## Library-identified small molecules in mouse feces from bile salt hydrolase and hypoxia groups

Feces were collected from mice in four groups that combine gut bile salt hydrolase (BSH) status, present or absent, with housing in normal air or under hypoxia, and were profiled by untargeted LC-MS/MS. BSH is a bacterial enzyme that cleaves the taurine or glycine from conjugated bile acids, releasing free bile acids that gut microbes can convert further into secondary bile acids. Samples from all groups are pooled here to show which compounds could be identified in feces overall.

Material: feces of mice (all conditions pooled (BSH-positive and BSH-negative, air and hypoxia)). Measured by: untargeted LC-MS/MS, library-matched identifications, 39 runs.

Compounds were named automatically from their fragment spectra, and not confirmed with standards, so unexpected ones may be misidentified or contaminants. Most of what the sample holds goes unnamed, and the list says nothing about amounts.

| metabolite | runs identified in |
| --- | --- |
| 12-Ketolithocholic acid | 39/39 |
| Pantothenic acid | 39/39 |
| Lumichrome | 33/39 |
| Lithocholic acid | 27/39 |
| Cholic acid | 25/39 |
| Tyrosine | 23/39 |
| N-Acetylglutamic acid | 10/39 |
| Methionine | 9/39 |
| Tyrosyl-proline | 9/39 |
| 4-Acetamidobenzoic acid | 3/39 |
| Gly-Tyr | 3/39 |
| Glycyl-phenylalanine | 2/39 |
| Phe-Gln | 2/39 |
| Pseudouridine | 2/39 |

Unconjugated bile acids are prominent, including cholic acid and the microbially derived secondary bile acids lithocholic acid and 12-ketolithocholic acid, which reflects bacterial deconjugation and 7α-dehydroxylation in the gut. Pantothenic acid and lumichrome, a breakdown product of riboflavin, were identified in most runs. Several short dipeptides such as tyrosyl-proline and Gly-Tyr point to protein digestion in the gut.